Title: SAOUHSC_01265 (TIGR00282 family metallophosphoesterase), Staphylococcus aureus [Q2FZ06]

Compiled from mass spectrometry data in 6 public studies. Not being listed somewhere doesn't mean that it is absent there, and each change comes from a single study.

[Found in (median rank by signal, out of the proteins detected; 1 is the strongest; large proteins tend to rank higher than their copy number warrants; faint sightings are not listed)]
• cultured cells	rank 620 of 1500 (5 studies, 400 to 740)

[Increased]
• Staphylococcus aureus USA300 JE2 strains grown in Mueller-Hinton broth | monensin-resistant mutant 2 vs susceptible parent strain | 1.5x (n=2)
• Staphylococcus aureus USA300 JE2 strains grown in Mueller-Hinton broth | monensin-resistant mutant 3 vs susceptible parent strain | 1.6x (n=2)
• Staphylococcus aureus USA300 JE2 strains grown in Mueller-Hinton broth | monensin-resistant mutant 4 vs susceptible parent strain | 1.5x (n=2)